Derlin-1 (Der-1) in Drosophila melanogaster [Q9VQ57]

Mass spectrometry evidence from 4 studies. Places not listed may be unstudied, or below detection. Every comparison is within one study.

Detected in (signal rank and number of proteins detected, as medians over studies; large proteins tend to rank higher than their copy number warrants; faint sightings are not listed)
• S2R+ cells — #2000 of 4200 (1 study)

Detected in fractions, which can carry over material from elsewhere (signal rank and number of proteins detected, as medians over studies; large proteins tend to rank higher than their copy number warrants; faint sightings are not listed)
• S2 cells, lipid droplets — #960 of 4100 (1 study)
• L2-4 cells, membranes — #1100 of 3900 (1 study)

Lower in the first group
• dissected guts of adult male Drosophila melanogaster | P. entomophila infection (6 h) vs uninfected | 1.7x (n=5)
• dissected guts of adult male Drosophila melanogaster | P. entomophila infection (16 h) vs uninfected | 1.6x (n=5)
• dissected guts of adult female Drosophila melanogaster | P. entomophila infection (16 h) vs uninfected | 1.8x (n=5)